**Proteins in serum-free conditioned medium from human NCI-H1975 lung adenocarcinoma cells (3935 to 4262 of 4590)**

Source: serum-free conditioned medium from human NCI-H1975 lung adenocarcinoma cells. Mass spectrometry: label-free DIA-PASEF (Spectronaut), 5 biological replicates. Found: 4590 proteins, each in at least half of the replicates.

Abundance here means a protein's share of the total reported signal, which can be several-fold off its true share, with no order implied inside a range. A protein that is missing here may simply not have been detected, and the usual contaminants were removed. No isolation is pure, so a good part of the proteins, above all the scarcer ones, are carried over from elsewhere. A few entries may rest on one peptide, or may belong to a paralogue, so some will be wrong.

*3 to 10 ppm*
Gene	Description	Annotated in
ABITRAM	Protein Abitram	nucleus and cell projection
ABRAXAS1	BRCA1-A complex subunit Abraxas 1	nucleus
ACBD5	Acyl-CoA-binding domain-containing protein 5	peroxisome
ACBD7	Acyl-CoA-binding domain-containing protein 7	
ADAMTS15	A disintegrin and metalloproteinase with thrombospondin motifs 15	secreted and extracellular space
AFF4	AF4/FMR2 family member 4	nucleus and chromosome
AFG2A	ATPase family gene 2 protein homolog A	cytoplasm and mitochondrion
AGAP3	Arf-GAP with GTPase, ANK repeat and PH domain-containing protein 3	cytoplasm
AHCTF1	Protein ELYS	cytoplasm and nucleus
AKAP1	A-kinase anchor protein 1, mitochondrial	mitochondrion
AKAP8L	A-kinase anchor protein 8-like	nucleus and pml body
ALDH3A2	Aldehyde dehydrogenase family 3 member A2	microsome membrane and endoplasmic reticulum
ANAPC7	Anaphase-promoting complex subunit 7	cytoplasm and cytoskeleton
ANKRD28	Serine/threonine-protein phosphatase 6 regulatory ankyrin repeat subunit A	nucleus and nucleoplasm
ANKRD50	Ankyrin repeat domain-containing protein 50	endosome
ANKS1A	Ankyrin repeat and SAM domain-containing protein 1A	cytoplasm and cell projection
ARFIP2	Arfaptin-2	Golgi
ARHGAP12	Rho GTPase-activating protein 12	
ARHGEF10	Rho guanine nucleotide exchange factor 10	
ARRB1	Beta-arrestin-1	cytoplasm and nucleus
ASAP2	Arf-GAP with SH3 domain, ANK repeat and PH domain-containing protein 2	cytoplasm and Golgi
ASCC3	Activating signal cointegrator 1 complex subunit 3	nucleus and cytoplasm
ATF2	Cyclic AMP-dependent transcription factor ATF-2	nucleus and cytoplasm
ATF7	Cyclic AMP-dependent transcription factor ATF-7	nucleus and nucleoplasm
ATF7IP2	Activating transcription factor 7-interacting protein 2	nucleus
ATL2	Atlastin-2	endoplasmic reticulum
ATP6V0A1	V-type proton ATPase 116 kDa subunit a 1	cytoplasmic vesicle and clathrin-coated vesicle membrane
ATP6V0D1	V-type proton ATPase subunit d 1	membrane and lysosome
ATRX	Transcriptional regulator ATRX	nucleus and chromosome
AUP1	Lipid droplet-regulating VLDL assembly factor AUP1	endoplasmic reticulum and lipid droplet
AURKB	Aurora kinase B	nucleus and chromosome
B3GLCT	Beta-1,3-glucosyltransferase	endoplasmic reticulum
B4GALNT1	Beta-1,4 N-acetylgalactosaminyltransferase 1	Golgi
BAG1	BAG family molecular chaperone regulator 1	nucleus and cytoplasm
BET1L	BET1-like protein	Golgi
BGN	Biglycan	secreted and extracellular space
BIRC6	Dual E2 ubiquitin-conjugating enzyme/E3 ubiquitin-protein ligase BIRC6	Golgi and endosome
BLOC1S3	Biogenesis of lysosome-related organelles complex 1 subunit 3	cytoplasm
BOD1L1	Biorientation of chromosomes in cell division protein 1-like 1	chromosome
BORCS6	BLOC-1-related complex subunit 6	lysosome
BORCS7	BLOC-1-related complex subunit 7	lysosome
BRIX1	Ribosome biogenesis protein BRX1 homolog	nucleus and nucleolus
BUB1	Mitotic checkpoint serine/threonine-protein kinase BUB1	nucleus and chromosome
C11orf98	Uncharacterized protein C11orf98	
C19orf25	UPF0449 protein C19orf25	
C1orf52	UPF0690 protein C1orf52	
CACUL1	CDK2-associated and cullin domain-containing protein 1	
CADM4	Cell adhesion molecule 4	membrane
CASP7	Caspase-7	cytoplasm and cytosol
CBLL1	E3 ubiquitin-protein ligase Hakai	nucleus and nucleoplasm
CC2D1A	Coiled-coil and C2 domain-containing protein 1A	cytoplasm and nucleus
CCDC137	Coiled-coil domain-containing protein 137	chromosome
CCNDBP1	Cyclin-D1-binding protein 1	cytoplasm and nucleus
CD74	HLA class II histocompatibility antigen gamma chain	cell membrane and endoplasmic reticulum
CD99	CD99 antigen	membrane
CDC40	Pre-mRNA-processing factor 17	nucleus
CDC42BPA	Serine/threonine-protein kinase MRCK alpha	cytoplasm and cell projection
CDC42EP4	Cdc42 effector protein 4	endomembrane system and cytoplasm
CDCA3	Cell division cycle-associated protein 3	cytoplasm and cytosol
CDK5RAP3	CDK5 regulatory subunit-associated protein 3	endoplasmic reticulum and cytoplasm
CELSR3	Cadherin EGF LAG seven-pass G-type receptor 3	cell membrane
CFAP298	Cilia- and flagella-associated protein 298	cytoplasm and cytoskeleton
CFAP36	Cilia- and flagella-associated protein 36	nucleus and cytoplasm
CHAF1A	Chromatin assembly factor 1 subunit A	nucleus
CHD8	Chromodomain-helicase-DNA-binding protein 8	nucleus
CLASP2	CLIP-associating protein 2	cytoplasm and cytoskeleton
CMTR1	Cap-specific mRNA (nucleoside-2'-O-)-methyltransferase 1	nucleus
CNOT11	CCR4-NOT transcription complex subunit 11	cytoplasm and nucleus
COBL	Protein cordon-bleu	cell membrane and cytoplasm
COG1	Conserved oligomeric Golgi complex subunit 1	Golgi
COG2	Conserved oligomeric Golgi complex subunit 2	Golgi
COMMD8	COMM domain-containing protein 8	cytoplasm and nucleus
CPVL	Probable serine carboxypeptidase CPVL	
CRYBG3	Very large A-kinase anchor protein	
CTSO	Cathepsin O	lysosome
CWC15	Spliceosome-associated protein CWC15 homolog	nucleus
DCAF6	DDB1- and CUL4-associated factor 6	nucleus
DGCR2	Integral membrane protein DGCR2/IDD	membrane
DHX30	ATP-dependent RNA helicase DHX30	cytoplasm and mitochondrion
DHX38	Pre-mRNA-splicing factor ATP-dependent RNA helicase PRP16	nucleus
DIAPH2	Protein diaphanous homolog 2	cytoplasm and cytosol
DKK3	Dickkopf-related protein 3	secreted
DNAJB12	DnaJ homolog subfamily B member 12	endoplasmic reticulum and nucleus
DOCK5	Dedicator of cytokinesis protein 5	cytoplasm and cell membrane
DPP4	Dipeptidyl peptidase 4	secreted and cell membrane
DRAP1	Dr1-associated corepressor	nucleus
DTX3L	E3 ubiquitin-protein ligase DTX3L	cytoplasm and nucleus
EED	Polycomb protein EED	nucleus and chromosome
ELOA	Elongin-A	nucleus
EMC7	Endoplasmic reticulum membrane protein complex subunit 7	endoplasmic reticulum
EML3	Echinoderm microtubule-associated protein-like 3	cytoplasm and cytoskeleton
ERRFI1	ERBB receptor feedback inhibitor 1	cytoplasm and cell membrane
FAM136A	Protein FAM136A	
FAP	Prolyl endopeptidase FAP	cell surface and cell membrane
FCHO2	F-BAR domain only protein 2	membrane and clathrin-coated pit
FDFT1	Squalene synthase	endoplasmic reticulum
FILIP1L	Filamin A-interacting protein 1-like	cytoplasm and membrane
FKBP15	FK506-binding protein 15	cytoplasm and cell projection
FMR1	Fragile X messenger ribonucleoprotein 1	cytoplasm and cytoplasmic ribonucleoprotein granule
FNBP4	Formin-binding protein 4	
FRYL	Protein furry homolog-like	
GAN	Gigaxonin	cytoplasm and cytoskeleton
GATAD2B	Transcriptional repressor p66-beta	nucleus and chromosome
GCNT3	Beta-1,3-galactosyl-O-glycosyl-glycoprotein beta-1,6-N-acetylglucosaminyltransferase 3	Golgi
GMCL1	Germ cell-less protein-like 1	nucleus
GON7	EKC/KEOPS complex subunit GON7	nucleus
GPALPP1	GPALPP motifs-containing protein 1	
GPATCH11	G patch domain-containing protein 11	chromosome and centromere
GPC2	Glypican-2	cell membrane and secreted
GPRC5C	G-protein coupled receptor family C group 5 member C	cell membrane and cytoplasmic vesicle membrane
GSTM2	Glutathione S-transferase Mu 2	cytoplasm
GTF3C2	General transcription factor 3C polypeptide 2	nucleus
GTF3C3	General transcription factor 3C polypeptide 3	nucleus
GTPBP1	GTP-binding protein 1	cytoplasm
GTSE1	G2 and S phase-expressed protein 1	cytoplasm and cytoskeleton
HABP4	Intracellular hyaluronan-binding protein 4	nucleus and cytoplasm
HEATR3	HEAT repeat-containing protein 3	
HINT3	Adenosine 5'-monophosphoramidase HINT3	cytoplasm and nucleus
HM13	Signal peptide peptidase	endoplasmic reticulum and membrane
HMMR	Hyaluronan mediated motility receptor	cell surface and cytoplasm
HOMER1	Homer protein homolog 1	cytoplasm and postsynaptic density
HOOK3	Protein Hook homolog 3	cytoplasm and cytoskeleton
HRAS	GTPase HRas	cell membrane and Golgi
HSD17B8	(3R)-3-hydroxyacyl-CoA dehydrogenase	mitochondrion
HTT	Huntingtin	cytoplasm and nucleus
IGSF3	Immunoglobulin superfamily member 3	membrane
IL1RN	Interleukin-1 receptor antagonist protein	secreted and cytoplasm
IMPACT	Protein IMPACT	cytoplasm
IMUP	Immortalization up-regulated protein	nucleus
INHBA	Inhibin beta A chain	secreted
INPP4B	Inositol polyphosphate 4-phosphatase type II	
INTS9	Integrator complex subunit 9	nucleus and cytoplasm
ISOC2	Isochorismatase domain-containing protein 2	cytoplasm and nucleus
IVL	Involucrin	cytoplasm
JAG2	Protein jagged-2	membrane
JUNB	Transcription factor JunB	nucleus
KATNA1	Katanin p60 ATPase-containing subunit A1	cytoplasm and midbody
KCTD12	BTB/POZ domain-containing protein KCTD12	presynaptic cell membrane and postsynaptic cell membrane
KIF13A	Kinesin-like protein KIF13A	cytoplasm and cytoskeleton
KIF2C	Kinesin-like protein KIF2C	cytoplasm and cytoskeleton
KIF3A	Kinesin-like protein KIF3A	cytoplasm and cytoskeleton
KIF4B	Chromosome-associated kinesin KIF4B	nucleus and cytoplasm
KNTC1	Kinetochore-associated protein 1	cytoplasm and nucleus
KYAT1	Kynurenine--oxoglutarate transaminase 1	cytoplasm and cytosol
KYAT3	Kynurenine--oxoglutarate transaminase 3	
LAMTOR1	Ragulator complex protein LAMTOR1	lysosome and late endosome membrane
LIMD1	LIM domain-containing protein 1	cytoplasm and nucleus
LLGL2	LLGL scribble cell polarity complex component 2	cytoplasm
LPIN1	Phosphatidate phosphatase LPIN1	cytoplasm and cytosol
LTN1	E3 ubiquitin-protein ligase listerin	cytoplasm and cytosol
MAP1A	Microtubule-associated protein 1A	cytoplasm and cytoskeleton
MAP3K7	Mitogen-activated protein kinase kinase kinase 7	cytoplasm and cell membrane
MAP4K5	Mitogen-activated protein kinase kinase kinase kinase 5	cytoplasm
MAPKAPK3	MAP kinase-activated protein kinase 3	nucleus and cytoplasm
MARK3	MAP/microtubule affinity-regulating kinase 3	cell membrane and cell projection
MAX	Protein max	nucleus and cell projection
MEF2D	Myocyte-specific enhancer factor 2D	nucleus
MEGF8	Multiple epidermal growth factor-like domains protein 8	membrane
MGME1	Mitochondrial genome maintenance exonuclease 1	mitochondrion
MLH1	DNA mismatch repair protein Mlh1	nucleus and chromosome
MLPH	Melanophilin	cytoplasm
MMAB	Corrinoid adenosyltransferase MMAB	mitochondrion
MNAT1	CDK-activating kinase assembly factor MAT1	nucleus
MORC2	ATPase MORC2	nucleus and cytoplasm
MORC3	MORC family CW-type zinc finger protein 3	nucleus and nucleoplasm
MPG	DNA-3-methyladenine glycosylase	cytoplasm and mitochondrion
MRFAP1	MORF4 family-associated protein 1	nucleus and cytoplasm
MRPL49	Large ribosomal subunit protein mL49	mitochondrion
MRPS22	Small ribosomal subunit protein mS22	mitochondrion
MRPS27	Small ribosomal subunit protein mS27	cytoplasm and mitochondrion
MRTFB	Myocardin-related transcription factor B	nucleus
MTR	Methionine synthase	cytoplasm
MVB12A	Multivesicular body subunit 12A	cytoplasm and nucleus
MVK	Mevalonate kinase	cytoplasm and peroxisome
MYBBP1A	Myb-binding protein 1A	cytoplasm and nucleus
NAF1	H/ACA ribonucleoprotein complex non-core subunit NAF1	cytoplasm and nucleus
NARS2	Asparaginyl-tRNA synthetase	mitochondrion
NAXD	ATP-dependent (S)-NAD(P)H-hydrate dehydratase	mitochondrion
NCOR2	Nuclear receptor corepressor 2	nucleus
NDE1	Nuclear distribution protein nudE homolog 1	cytoplasm and cytoskeleton
NFASC	Neurofascin	cell membrane and cell junction
NFIC	Nuclear factor 1 C-type	nucleus
NHEJ1	Non-homologous end-joining factor 1	nucleus and chromosome
NID2	Nidogen-2	secreted and extracellular space
NIFK	MKI67 FHA domain-interacting nucleolar phosphoprotein	nucleus and nucleolus
NNMT	Nicotinamide N-methyltransferase	cytoplasm
NOL7	U3 small nucleolar RNA-associated protein NOL7	nucleus and nucleolus
NUDT15	Nucleotide triphosphate diphosphatase NUDT15	
NUP35	Nucleoporin NUP35	nucleus and nuclear pore complex
NUP43	Nucleoporin Nup43	chromosome and centromere
NUP62	Nuclear pore glycoprotein p62	nucleus and nuclear pore complex
OXR1	Oxidation resistance protein 1	mitochondrion
OXSM	3-oxoacyl-[acyl-carrier-protein] synthase, mitochondrial	mitochondrion
PACS1	Phosphofurin acidic cluster sorting protein 1	Golgi
PAK4	Serine/threonine-protein kinase PAK 4	cytoplasm
PARG	Poly(ADP-ribose) glycohydrolase	nucleus and cytoplasm
PCDHGB1	Protocadherin gamma-B1	cell membrane
PDCD11	Protein RRP5 homolog	nucleus and nucleolus
PDRG1	p53 and DNA damage-regulated protein 1	cytoplasm
PEX5	Peroxisomal targeting signal 1 receptor	cytoplasm and cytosol
PFKFB2/PFKFB3	6-phosphofructo-2-kinase/fructose-2,6-bisphosphatase 2	
PHKG2	Phosphorylase b kinase gamma catalytic chain, liver/testis isoform	
PICALM	Phosphatidylinositol-binding clathrin assembly protein	cell membrane and membrane
PINX1	PIN2/TERF1-interacting telomerase inhibitor 1	nucleus and nucleolus
PKIG	cAMP-dependent protein kinase inhibitor gamma	
PLEKHA5	Pleckstrin homology domain-containing family A member 5	cytoplasm
PLEKHF1	Pleckstrin homology domain-containing family F member 1	nucleus and cytoplasm
PLXDC2	Plexin domain-containing protein 2	membrane
POLR1E	DNA-directed RNA polymerase I subunit RPA49	nucleus and nucleolus
POLR2M	DNA-directed RNA polymerase II subunit GRINL1A, isoforms 4/5	
POU2F1	POU domain, class 2, transcription factor 1	nucleus
PPAN	Suppressor of SWI4 1 homolog	nucleus and nucleolus
PPFIBP1	Liprin-beta-1	cytoplasm and cell cortex
PPM1E	Protein phosphatase 1E	nucleus and cytoplasm
PPP1R13L	RelA-associated inhibitor	cytoplasm and nucleus
PPP1R14C	Protein phosphatase 1 regulatory subunit 14C	cytoplasm and membrane
PPP1R18	Phostensin	cytoplasm and cytoskeleton
PPP1R9B	Neurabin-2	cytoplasm and cytoskeleton
PRPF6	Pre-mRNA-processing factor 6	nucleus and nucleoplasm
PTHLH	Parathyroid hormone-related protein	secreted and cytoplasm
RAB11FIP5	Rab11 family-interacting protein 5	cytoplasm and recycling endosome membrane
RABEP2	Rab GTPase-binding effector protein 2	cytoplasm and early endosome
RABGAP1	Rab GTPase-activating protein 1	cytoplasm and cytosol
RANBP9	Ran-binding protein 9	cytoplasm and nucleus
RAVER1	Ribonucleoprotein PTB-binding 1	nucleus and cytoplasm
RB1	Retinoblastoma-associated protein	nucleus and cytoplasm
RBM34	RNA-binding protein 34	nucleus and nucleolus
RBM39	RNA-binding protein 39	nucleus
RBM4	RNA-binding protein 4	nucleus and nucleolus
RBPJ	Recombining binding protein suppressor of hairless	nucleus and cytoplasm
RCCD1	RCC1 domain-containing protein 1	chromosome
RHOB	Rho-related GTP-binding protein RhoB	late endosome membrane and cell membrane
RNASEH2B	Ribonuclease H2 subunit B	nucleus
RNF2	E3 ubiquitin-protein ligase RING2	nucleus and cytoplasm
RNF7	RING-box protein 2	cytoplasm and nucleus
RPAP1	RNA polymerase II-associated protein 1	nucleus
RPP14	Ribonuclease P protein subunit p14	nucleus and nucleolus
RPP25	Ribonuclease P protein subunit p25	nucleus and nucleolus
RPP40	Ribonuclease P protein subunit p40	nucleus and nucleolus
RPS27A	Ubiquitin-ribosomal protein eS31 fusion protein	cytoplasm and nucleus
RPS6KA1	Ribosomal protein S6 kinase alpha-1	nucleus and cytoplasm
RPTOR	Regulatory-associated protein of mTOR	lysosome and cytoplasm
RSL24D1	Probable ribosome biogenesis protein RLP24	nucleus and nucleolus
RSPRY1	RING finger and SPRY domain-containing protein 1	secreted
RSRC1	Serine/Arginine-related protein 53	nucleus and cytoplasm
RTF2	Replication termination factor 2	chromosome
SAMD9	Sterile alpha motif domain-containing protein 9	cytoplasm
SAMHD1	Deoxynucleoside triphosphate triphosphohydrolase SAMHD1	nucleus and chromosome
SDE2	Splicing regulator SDE2	nucleus and cytoplasm
SEC61B	Protein transport protein Sec61 subunit beta	endoplasmic reticulum
SEC63	Translocation protein SEC63 homolog	endoplasmic reticulum
SLC12A7	Solute carrier family 12 member 7	cell membrane
SMARCA4	SWI/SNF-related matrix-associated actin-dependent regulator of chromatin subfamily A member 4	nucleus
SMCHD1	Structural maintenance of chromosomes flexible hinge domain-containing protein 1	chromosome
SMOX	Spermine oxidase	cytoplasm and nucleus
SMTN	Smoothelin	cytoplasm and cytoskeleton
SNX4	Sorting nexin-4	early endosome membrane
SORBS3	Vinexin	cell junction and cytoplasm
SP9	Transcription factor Sp9	nucleus
SPAST	Spastin	membrane and endoplasmic reticulum
SPATS2	Spermatogenesis-associated serine-rich protein 2	cytoplasm
SPEN	Msx2-interacting protein	nucleus
SPG21	Maspardin	cytoplasm and cytosol
SPIN1	Spindlin-1	nucleus and nucleolus
SPOCK2	Testican-2	secreted and extracellular space
SRRM1	Serine/arginine repetitive matrix protein 1	nucleus
STAG1	Cohesin subunit SA-1	nucleus and chromosome
STIM1	Stromal interaction molecule 1	cell membrane and endoplasmic reticulum
STX5	Syntaxin-5	endoplasmic reticulum and Golgi
SUDS3	Sin3 histone deacetylase corepressor complex component SDS3	nucleus
SYNE2	Nesprin-2	nucleus and sarcoplasmic reticulum membrane
TACC1	Transforming acidic coiled-coil-containing protein 1	cytoplasm and nucleus
TAF4	Transcription initiation factor TFIID subunit 4	nucleus
TAF5	Transcription initiation factor TFIID subunit 5	nucleus
TAF8	Transcription initiation factor TFIID subunit 8	nucleus and cytoplasm
TATDN3	Deoxyribonuclease TATDN3	nucleus
TAX1BP1	Tax1-binding protein 1	cytoplasm and mitochondrion
TBC1D10B	TBC1 domain family member 10B	cytoplasm and cell membrane
TBC1D13	TBC1 domain family member 13	membrane and cytoplasm
TBL3	Transducin beta-like protein 3	nucleus and nucleolus
TCEAL3	Transcription elongation factor A protein-like 3	nucleus
TDP2	Tyrosyl-DNA phosphodiesterase 2	nucleus and pml body
TEX10	Testis-expressed protein 10	nucleus and nucleoplasm
THADA	tRNA (32-2'-O)-methyltransferase regulator THADA	
THOC5	THO complex subunit 5	nucleus and cytoplasm
THOC7	THO complex subunit 7	cytoplasm and nucleus
THSD7A	Thrombospondin type-1 domain-containing protein 7A	cell membrane and cell projection
THYN1	Thymocyte nuclear protein 1	nucleus
TIMMDC1	Complex I assembly factor TIMMDC1, mitochondrial	mitochondrion
TMA16	Translation machinery-associated protein 16	nucleus
TMEM165	Putative divalent cation/proton antiporter TMEM165	Golgi
TMF1	TATA element modulatory factor	cytoplasm and nucleus
TOE1	Target of EGR1 protein 1	nucleus and nucleolus
TPRKB	EKC/KEOPS complex subunit TPRKB	cytoplasm and cytosol
TRIO	Triple functional domain protein	cytoplasm and cell projection
TRIR	Telomerase RNA component interacting RNase	
TSC2	Tuberin	lysosome and cytoplasm
TSEN54	tRNA-splicing endonuclease subunit Sen54	nucleus and nucleolus
TTC13	Tetratricopeptide repeat protein 13	
TUBG1	Tubulin gamma-1 chain	cytoplasm and cytoskeleton
TUBGCP2	Gamma-tubulin complex component 2	cytoplasm and cytoskeleton
TXN2	Thioredoxin, mitochondrial	mitochondrion
UBA7	Ubiquitin-like modifier-activating enzyme 7	cytoplasm and nucleus
UBE2Q1	Ubiquitin-conjugating enzyme E2 Q1	nucleus and cell projection
UBR3	E3 ubiquitin-protein ligase UBR3	membrane
UEVLD	Ubiquitin-conjugating enzyme E2 variant 3	
USF1/USF2	Upstream stimulatory factor 1	nucleus
UTP18	U3 small nucleolar RNA-associated protein 18 homolog	nucleus and nucleolus
VPS33A	Vacuolar protein sorting-associated protein 33A	cytoplasmic vesicle and late endosome membrane
WAPL	Wings apart-like protein homolog	nucleus and chromosome
WASH3P/WASH2P	Putative WAS protein family homolog 3	early endosome and early endosome membrane
WASHC2A	WASH complex subunit 2A	early endosome membrane and cell membrane
WASHC5	WASH complex subunit 5	cytoplasm and cytosol
WDFY1	WD repeat and FYVE domain-containing protein 1	early endosome
WDR26	WD repeat-containing protein 26	cytoplasm and nucleus
XAB2	Pre-mRNA-splicing factor SYF1	nucleus
YIPF5	Protein YIPF5	endoplasmic reticulum and Golgi
YTHDF1	YTH domain-containing family protein 1	cytoplasm and p-body
YY1	Transcriptional repressor protein YY1	nucleus
ZBTB34	Zinc finger and BTB domain-containing protein 34	nucleus
ZC3H18	Zinc finger CCCH domain-containing protein 18	nucleus
ZC3H4	Zinc finger CCCH domain-containing protein 4	chromosome
ZHX2	Zinc fingers and homeoboxes protein 2	nucleus
ZMAT2	Zinc finger matrin-type protein 2	nucleus
ZMYND8	MYND-type zinc finger-containing chromatin reader ZMYND8	nucleus and chromosome
ZNF326	DBIRD complex subunit ZNF326	nucleus
ZRANB2	Zinc finger Ran-binding domain-containing protein 2	nucleus
ZWINT	Outer kinetochore KNL1 complex subunit ZWINT	nucleus and chromosome